B2R4C0 60S ribosomal protein L18a in Homo sapiens

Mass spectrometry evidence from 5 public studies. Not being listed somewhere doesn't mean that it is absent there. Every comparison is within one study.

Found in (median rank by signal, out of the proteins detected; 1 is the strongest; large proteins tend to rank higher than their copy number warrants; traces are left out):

hTERT-BJ-5ta fibroblasts  #320 of 2300 (1 study)
liver microtissues  #380 of 1300 (1 study)
coronary artery smooth muscle cells  #740 of 3600 (2 studies, 730 to 750)

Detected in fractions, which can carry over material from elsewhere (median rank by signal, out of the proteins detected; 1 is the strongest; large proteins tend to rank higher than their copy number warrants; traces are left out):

RPE-1 cells, cell-derived extracellular matrix  #140 of 1200 (1 study)